**carB – Carbamoyl-phosphate synthase large chain, Rhizobium favelukesii**

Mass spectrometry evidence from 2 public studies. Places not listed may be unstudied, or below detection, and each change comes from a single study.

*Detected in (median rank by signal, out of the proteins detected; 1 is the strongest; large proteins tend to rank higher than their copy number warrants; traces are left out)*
- cultured cells: #560 of 3300 (1 study)

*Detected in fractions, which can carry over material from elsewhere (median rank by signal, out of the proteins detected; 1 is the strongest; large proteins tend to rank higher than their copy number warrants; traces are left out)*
- cultured cells, cytosol: #98 of 1800 (1 study)
- cultured cells, membranes: #560 of 2800 (1 study)